# Mus musculus Otop1, Proton channel OTOP1

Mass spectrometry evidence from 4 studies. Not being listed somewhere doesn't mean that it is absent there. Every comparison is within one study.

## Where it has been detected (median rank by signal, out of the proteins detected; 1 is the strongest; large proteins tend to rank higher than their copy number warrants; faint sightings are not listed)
• brown adipose tissue | no. 3100 of 4700 (3 studies, 2400 to 4300)

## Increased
• cold (5 °C) vs thermoneutral (30 °C), 3 weeks — subcutaneous white adipose tissue of male C57BL/6J mice — quantified only in sWAT cold (n=5)

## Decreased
• Emc3 knockout vs floxed control — brown adipose tissue of mice — 5.5x (n=3)